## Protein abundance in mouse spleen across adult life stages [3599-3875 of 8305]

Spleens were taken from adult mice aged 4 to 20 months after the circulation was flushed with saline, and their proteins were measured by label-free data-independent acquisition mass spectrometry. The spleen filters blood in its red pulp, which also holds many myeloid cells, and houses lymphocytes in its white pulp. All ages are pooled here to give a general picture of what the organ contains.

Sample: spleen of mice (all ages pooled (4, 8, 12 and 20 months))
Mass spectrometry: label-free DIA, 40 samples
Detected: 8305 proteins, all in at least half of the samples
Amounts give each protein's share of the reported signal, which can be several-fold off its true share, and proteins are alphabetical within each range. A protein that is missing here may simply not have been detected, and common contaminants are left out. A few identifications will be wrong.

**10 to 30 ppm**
Abcc1, Multidrug resistance-associated protein 1
Acad11, Acyl-CoA dehydrogenase family member 11
Acad8, Isobutyryl-CoA dehydrogenase, mitochondrial
Amer2, APC membrane recruitment protein 2
Angpt1, Angiopoietin-1
Arfgap1, ADP-ribosylation factor GTPase-activating protein 1
Arfgef1, Brefeldin A-inhibited guanine nucleotide-exchange protein 1
Aspscr1, Tether containing UBX domain for GLUT4
Ate1, Arginyl-tRNA--protein transferase 1
Atl2, Atlastin-2
Atp13a2, Polyamine-transporting ATPase 13A2
Bag5, BAG family molecular chaperone regulator 5
Blk, Tyrosine-protein kinase Blk
Bysl, Bystin
C1qb, Complement C1q subcomponent subunit B
Cacna2d1, Voltage-dependent calcium channel subunit alpha-2/delta-1
Camk1, Calcium/calmodulin-dependent protein kinase type 1
Card11, Caspase recruitment domain-containing protein 11
Carm1, Histone-arginine methyltransferase CARM1
Casp7, Caspase-7
Ccdc12, Coiled-coil domain-containing protein 12
Ccnk, Cyclin-K
Ccz1, Vacuolar fusion protein CCZ1 homolog
Cd55, Complement decay-accelerating factor, GPI-anchored
Cdc123, Translation initiation factor eIF2 assembly protein
Cdc23, Cell division cycle protein 23 homolog
Cdh5, Cadherin-5
Cdk5, Cyclin-dependent kinase 5
Cdk5rap3, CDK5 regulatory subunit-associated protein 3
Cdk7, Cyclin-dependent kinase 7
Cfl2, Cofilin-2
Chchd4, Mitochondrial intermembrane space import and assembly protein 40
Chmp6, Charged multivesicular body protein 6
Ciao3, Cytosolic iron-sulfur assembly component 3
Ciapin1, Anamorsin
Clcc1, Chloride channel CLIC-like protein 1
Clp1, Polyribonucleotide 5'-hydroxyl-kinase Clp1
Cmtm6, CKLF-like MARVEL transmembrane domain-containing protein 6
Cnot3, CCR4-NOT transcription complex subunit 3
Commd4, COMM domain-containing protein 4
Cpn2, Carboxypeptidase N subunit 2
Cpne2, Copine-2
Cracdl, Capping protein-inhibiting regulator of actin-like
Cwc22, Pre-mRNA-splicing factor CWC22 homolog
Cwc27, Spliceosome-associated protein CWC27 homolog
Cxcl12, Stromal cell-derived factor 1
Cyp4f3, Cytochrome P450 4F3
Dcaf1, DDB1- and CUL4-associated factor 1
Dennd10, DENN domain-containing protein 10
Dennd4b, DENN domain-containing protein 4B
Derpc, Decreased expression in renal and prostate cancer protein
Dgkz, Diacylglycerol kinase zeta
Dhx36, ATP-dependent DNA/RNA helicase DHX36
Dnaja4, DnaJ homolog subfamily A member 4
Dpp9, Dipeptidyl peptidase 9
Dyrk1a, Dual specificity tyrosine-phosphorylation-regulated kinase 1A
Ebna1bp2, Probable rRNA-processing protein EBP2
Efl1, Elongation factor-like GTPase 1
Efr3a, Protein EFR3 homolog A
Eipr1, EARP and GARP complex-interacting protein 1
Elmo2, Engulfment and cell motility protein 2
Eloa, Elongin-A
Elovl1, Very long chain fatty acid elongase 1
Elp2, Elongator complex protein 2
Emc7, Endoplasmic reticulum membrane protein complex subunit 7
Emg1, Ribosomal RNA small subunit methyltransferase NEP1
Endog, Endonuclease G, mitochondrial
Enpp1, Ectonucleotide pyrophosphatase/phosphodiesterase family member 1
Ero1b, ERO1-like protein beta
Exoc5, Exocyst complex component 5
Exog, Nuclease EXOG, mitochondrial
F5, Coagulation factor V
Fam136a, Protein FAM136A
Fam91a1, Protein FAM91A1
Fcgr4, Low affinity immunoglobulin gamma Fc region receptor III-A
Fchsd2, F-BAR and double SH3 domains protein 2
Fhip2a, FHF complex subunit HOOK interacting protein 2A
Flad1, FAD synthase
Fmod, Fibromodulin
Fxyd5, FXYD domain-containing ion transport regulator 5
Fyn, Tyrosine-protein kinase Fyn
Galnt1, Polypeptide N-acetylgalactosaminyltransferase 1
Gcsh, Glycine cleavage system H protein, mitochondrial
Gfer, FAD-linked sulfhydryl oxidase ALR
Ggps1, Geranylgeranyl pyrophosphate synthase
Gm49368, Integrin alpha-M
Gmeb2, Glucocorticoid modulatory element-binding protein 2
Gnaz, Guanine nucleotide-binding protein G(z) subunit alpha
Gnb4, Guanine nucleotide-binding protein subunit beta-4
Gng11, Guanine nucleotide-binding protein G(I)/G(S)/G(O) subunit gamma-11
Gosr2, Golgi SNAP receptor complex member 2
Gpaa1, GPI-anchor transamidase component GPAA1
Gpr182, G-protein coupled receptor 182
Gucy1a1, Guanylate cyclase soluble subunit alpha-1
Hacd2, Very-long-chain (3R)-3-hydroxyacyl-CoA dehydratase 2
Hgsnat, Heparan-alpha-glucosaminide N-acetyltransferase
Hk2, Hexokinase-2
Hmgn2, Non-histone chromosomal protein HMG-17
Hook3, Protein Hook homolog 3
Hycc1, Hyccin
Ighv1-18, Immunoglobulin heavy variable V1-18
Ighv3-6, Ig heavy chain V region 3-6
Igkv12-41, Immunoglobulin kappa chain variable 12-41
Igkv12-46, Immunoglobulin kappa variable 12-46
Imp4, U3 small nucleolar ribonucleoprotein protein IMP4
Inhca, Inhibitor of carbonic anhydrase
Ino80c, INO80 complex subunit C
Ints3, Integrator complex subunit 3
Iqsec1, IQ motif and SEC7 domain-containing protein 1
Irak4, Interleukin-1 receptor-associated kinase 4
Irf2, Interferon regulatory factor 2
Isy1, Pre-mRNA-splicing factor ISY1 homolog
Itch, E3 ubiquitin-protein ligase Itchy
Kctd12b, Potassium channel tetramerisation domain-containing 12b
Kdm2a, Lysine-specific demethylase 2A
Krt7, Keratin, type II cytoskeletal 7
Ktn1, Kinectin
Lcmt1, Leucine carboxyl methyltransferase 1
Lnpk, Endoplasmic reticulum junction formation protein lunapark
Lrba, Lipopolysaccharide-responsive and beige-like anchor protein
Lrg1, Leucine-rich HEV glycoprotein
Lsm1, U6 snRNA-associated Sm-like protein LSm1
Map2k2, Dual specificity mitogen-activated protein kinase kinase 2
Map4k1, Mitogen-activated protein kinase kinase kinase kinase 1
Mapre2, Microtubule-associated protein RP/EB family member 2
Mbl1, Mannose-binding protein A
Mepce, 7SK snRNA methylphosphate capping enzyme
Mettl3, N(6)-adenosine-methyltransferase catalytic subunit METTL3
Mfsd1, Lysosomal dipeptide transporter MFSD1
Mgat1, Alpha-1,3-mannosyl-glycoprotein 2-beta-N-acetylglucosaminyltransferase
Micos13, MICOS complex subunit MIC13
Mink1, Misshapen-like kinase 1
Mospd2, Motile sperm domain-containing protein 2
Mprip, Myosin phosphatase Rho-interacting protein
Mrpl40, Large ribosomal subunit protein mL40
Mrpl51, Large ribosomal subunit protein mL51
Mrpl58, Large ribosomal subunit protein mL62
Mrpl9, Large ribosomal subunit protein bL9m
Mrps9, Small ribosomal subunit protein uS9m
mt-Co3, Cytochrome c oxidase subunit 3
Mtmr2, Phosphatidylinositol-3,5-bisphosphate 3-phosphatase MTMR2
Mtor, Serine/threonine-protein kinase mTOR
Mvd, Diphosphomevalonate decarboxylase
Myd88, Myeloid differentiation primary response protein MyD88
Myo1d, Unconventional myosin-Id
Naa25, N-alpha-acetyltransferase 25, NatB auxiliary subunit
Ncapg, Non-SMC condensin I complex, subunit G
Nckap1, Nck-associated protein 1
Ncor1, Nuclear receptor corepressor 1
Nfkbib, NF-kappa-B inhibitor beta
Nfs1, Cysteine desulfurase
Niban2, Protein Niban 2
Nol6, Nucleolar protein 6
Nr3c1, Glucocorticoid receptor
Nt5dc1, 5'-nucleotidase domain-containing protein 1
Nudt9, ADP-ribose pyrophosphatase, mitochondrial
Nup37, Nucleoporin Nup37
Odr4, Protein odr-4 homolog
Pald1, Paladin
Papola, Poly(A) polymerase alpha
Pbrm1, Protein polybromo-1
Pcbd2, Pterin-4-alpha-carbinolamine dehydratase 2
Pcp4l1, Purkinje cell protein 4-like protein 1
Pdhx, Pyruvate dehydrogenase protein X component, mitochondrial
Pdk1, [Pyruvate dehydrogenase (acetyl-transferring)] kinase isozyme 1, mitochondrial
Pdpr, Pyruvate dehydrogenase phosphatase regulatory subunit, mitochondrial
Phf2, Lysine-specific demethylase PHF2
Phf6, PHD finger protein 6
Pi4k2a, Phosphatidylinositol 4-kinase type 2-alpha
Plscr1, Phospholipid scramblase 1
Polr1c, DNA-directed RNA polymerases I and III subunit RPAC1
Postn, Periostin
Ppfia1, Ppfia1 protein
Ppp4r2, Serine/threonine-protein phosphatase 4 regulatory subunit 2
Ppp4r3b, Serine/threonine-protein phosphatase 4 regulatory subunit 3B
Ppp6r2, Serine/threonine-protein phosphatase 6 regulatory subunit 2
Pptc7, Protein phosphatase PTC7 homolog
Prnp, Major prion protein
Prp4k, Serine/threonine-protein kinase PRP4 homolog
Psme3ip1, PSME3-interacting protein
Ptges2, Prostaglandin E synthase 2
Ptpn12, Tyrosine-protein phosphatase non-receptor type 12
Ptpn2, Tyrosine-protein phosphatase non-receptor type 2
Ptpre, Receptor-type tyrosine-protein phosphatase epsilon
Pus7, Pseudouridylate synthase 7 homolog
Q8WUR0, Protein C19orf12 homolog
Rab3gap2, Rab3 GTPase-activating protein non-catalytic subunit
Rab3il1, Guanine nucleotide exchange factor for Rab-3A
Rad50, DNA repair protein RAD50
Rai14, Ankycorbin
Rasa1, RAS p21 protein activator 1
Rbbp5, Retinoblastoma-binding protein 5
Rbm26, RNA-binding protein 26
Rbms1, RNA-binding motif, single-stranded-interacting protein 1
Recql, ATP-dependent DNA helicase Q1
Rfx1, MHC class II regulatory factor RFX1
Rhof, Rho-related GTP-binding protein RhoF
Ripk1, Receptor-interacting serine/threonine-protein kinase 1
Rnaseh2a, Ribonuclease H2 subunit A
Rprd2, Regulation of nuclear pre-mRNA domain-containing protein 2
Rps6ka4, Ribosomal protein S6 kinase alpha-4
Rps6ka5, Ribosomal protein S6 kinase alpha-5
Rrm2, Ribonucleoside-diphosphate reductase subunit M2
Rrp1, Ribosomal RNA processing protein 1 homolog A
Rsl24d1, Probable ribosome biogenesis protein RLP24
Rwdd1, RWD domain-containing protein 1
Sap130, Histone deacetylase complex subunit SAP130
Sav1, Protein salvador homolog 1
Sbf1, Myotubularin-related protein 5
Sbno1, Protein strawberry notch homolog 1
Scaf11, SR-related CTD-associated factor 11
Scrib, Protein scribble homolog
Scyl2, SCY1-like protein 2
Sdc4, Syndecan-4
Sdsl, Serine dehydratase-like
Sec16a, Protein transport protein Sec16A
Sec63, Translocation protein SEC63 homolog
Selenoo, Protein adenylyltransferase SelO, mitochondrial
Shc1, SHC-transforming protein 1
Shtn1, Shootin-1
Slc12a7, Solute carrier family 12 member 7
Slc25a22, Mitochondrial glutamate carrier 1
Slc25a46, Mitochondrial outer membrane protein SLC25A46
Slc29a3, Equilibrative nucleoside transporter 3
Slc35c1, GDP-fucose transporter 1
Slfn5, Schlafen family member 5
Slirp, SRA stem-loop-interacting RNA-binding protein, mitochondrial
Smarcd1, SWI/SNF-related matrix-associated actin-dependent regulator of chromatin subfamily D member 1
Smyd5, Protein-lysine N-trimethyltransferase SMYD5
Snrnp27, U4/U6.U5 small nuclear ribonucleoprotein 27 kDa protein
Snx4, Sorting nexin-4
Spg7, Mitochondrial inner membrane m-AAA protease component paraplegin
Sra1, Steroid receptor RNA activator 1
Stap1, Signal-transducing adaptor protein 1
Stat4, Signal transducer and activator of transcription 4
Stbd1, Starch-binding domain-containing protein 1
Steep1, STING ER exit protein
Stk39, STE20/SPS1-related proline-alanine-rich protein kinase
Svil, Supervillin
Synpo, Synaptopodin
Tars2, Threonine--tRNA ligase, mitochondrial
Tbc1d1, TBC1 domain family member 1
Ten1, CST complex subunit TEN1
Tfeb, Transcription factor EB
Tfip11, Tuftelin-interacting protein 11
Them6, Protein THEM6
Tma16, Translation machinery-associated protein 16
Tmem19, Transmembrane protein 19
Tnc, Tenascin
Tom1l2, TOM1-like protein 2
Tor1b, Torsin-1B
Tprg1l, Tumor protein p63-regulated gene 1-like protein
Trabd, TraB domain-containing protein
Trappc1, Trafficking protein particle complex subunit 1
Trappc2l, Trafficking protein particle complex subunit 2-like protein
Trappc8, Trafficking protein particle complex 8
Trim12c, Tripartite motif-containing 12C
Trmt5, tRNA (guanine(37)-N(1))-methyltransferase
Tspan14, Tetraspanin-14
Ttc1, Tetratricopeptide repeat protein 1
Tuba8, Tubulin alpha-8 chain
Txlna, Alpha-taxilin
Ubac1, Ubiquitin-associated domain-containing protein 1
Uckl1, Uridine-cytidine kinase-like 1
Unc45a, Protein unc-45 homolog A
Uprt, Uracil phosphoribosyltransferase homolog
Usp8, Ubiquitin carboxyl-terminal hydrolase 8
Utp4, U3 small nucleolar RNA-associated protein 4 homolog
Vamp7, Vesicle-associated membrane protein 7
Vma22, Vacuolar ATPase assembly protein VMA22
Vps33b, Vacuolar protein sorting-associated protein 33B
Wdr18, WD repeat-containing protein 18
Wtap, Pre-mRNA-splicing regulator WTAP
Yif1b, Protein YIF1B
Yipf5, Protein YIPF5
Zc3h4, Zinc finger CCCH domain-containing protein 4
Znf622, Cytoplasmic 60S subunit biogenesis factor ZNF622